# CD630_08120 (Universal stress protein A (UspA)) in Clostridioides difficile

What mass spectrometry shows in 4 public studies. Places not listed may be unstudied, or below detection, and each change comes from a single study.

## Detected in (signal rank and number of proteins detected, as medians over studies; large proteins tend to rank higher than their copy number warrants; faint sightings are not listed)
- cultured cells (Clostridioides difficile with Agathobacter rectalis): no. 82 of 1700 (1 study)
- cultured cells: no. 160 of 1600 (3 studies, 89 to 200)

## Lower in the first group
- spores of Clostridioides difficile 630 vs vegetative cells of Clostridioides difficile 630 grown in culture | spores vs vegetative cells | 2.6× (n=3)